clpB – Chaperone protein ClpB, Clostridioides difficile [Q187Y8]

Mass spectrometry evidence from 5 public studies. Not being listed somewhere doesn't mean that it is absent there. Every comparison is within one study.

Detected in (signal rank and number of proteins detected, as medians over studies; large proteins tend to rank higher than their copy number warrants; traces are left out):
- spores	#240 of 1100 (1 study)
- cultured cells (Clostridioides difficile with Agathobacter rectalis)	#410 of 1700 (1 study)
- cultured cells	#610 of 1600 (3 studies, 420 to 690)

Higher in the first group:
- co-culture with Bifidobacterium longum (separated by transwell membrane, 10 h) vs monoculture — Clostridioides difficile ATCC 9689 cells grown in RCM medium in a transwell bottom chamber — 2.1× (n=4)
- co-culture with Agathobacter rectalis vs mono-culture — Clostridioides difficile 630 grown anaerobically in mGAM medium — 1.7× (n=4)